# yrzB, UPF0473 protein YrzB in Bacillus subtilis [O34828]

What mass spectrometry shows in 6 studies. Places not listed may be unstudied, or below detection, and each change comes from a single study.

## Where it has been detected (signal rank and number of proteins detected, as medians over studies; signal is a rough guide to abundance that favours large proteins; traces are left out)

spores and germinating cells [no. 200 of 1500 (1 study)]
pellicle biofilm [no. 790 of 2500 (1 study)]
cultured cells [no. 780 of 1800 (3 studies, 100 to 1000)]
spores [no. 1100 of 1800 (1 study)]

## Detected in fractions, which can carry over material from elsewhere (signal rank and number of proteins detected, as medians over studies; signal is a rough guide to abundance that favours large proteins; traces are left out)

cultured cells, soluble fraction [no. 280 of 1700 (1 study)]

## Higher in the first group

60 min at 54 °C vs before heat shock, ymcA deletion, in Bacillus subtilis cultures grown in LB medium at 37 °C: 5.5-fold (n=3)

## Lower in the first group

20 h vs 8 h of biofilm growth, in pellicle biofilm of Bacillus subtilis NCIB 3610: 2.2-fold (n=3)
32 h vs 8 h of biofilm growth, in pellicle biofilm of Bacillus subtilis NCIB 3610: 2.2-fold (n=3)